# CPN2 (Carboxypeptidase N subunit 2) in Felis catus [A0ABI7ZCT4]

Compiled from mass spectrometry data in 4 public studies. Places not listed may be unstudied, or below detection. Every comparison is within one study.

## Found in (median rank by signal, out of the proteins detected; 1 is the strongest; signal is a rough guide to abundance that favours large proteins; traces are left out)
blood serum  no. 71 of 860 (2 studies, 57 to 85)
connective tissue  no. 440 of 1800 (1 study)
renal medulla  no. 1300 of 2400 (1 study)